Akkermansia muciniphila rpmC, Large ribosomal subunit protein uL29 [B2UMT1]

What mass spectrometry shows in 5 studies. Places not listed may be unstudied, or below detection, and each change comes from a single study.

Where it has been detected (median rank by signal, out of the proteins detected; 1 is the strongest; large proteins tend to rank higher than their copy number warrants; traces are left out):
cultured cells | #91 of 1400 (3 studies, 64 to 620)
feces (Mus musculus with Bacteroides caecimuris with Akkermansia muciniphila) | #1900 of 3900 (1 study)

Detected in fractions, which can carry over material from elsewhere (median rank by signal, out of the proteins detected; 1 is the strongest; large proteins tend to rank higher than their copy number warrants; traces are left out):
cultured cells, EV-free supernatant | #260 of 1000 (1 study)

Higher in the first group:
added Akkermansia muciniphila vs Bacteroides caecimuris alone, in control mice [feces of gnotobiotic mice colonized with Bacteroides caecimuris]: quantified only in wild type, +Akkermansia (n=6)
added Akkermansia muciniphila vs Bacteroides caecimuris alone, in Hsp60-deleted mice [feces of gnotobiotic mice colonized with Bacteroides caecimuris]: quantified only in Hsp60 deletion, +Akkermansia (n=6)

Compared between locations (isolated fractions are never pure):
extracellular vesicles vs EV-free supernatant [secreted fractions of Akkermansia muciniphila culture medium]: quantified only in EV-free supernatant (n=3)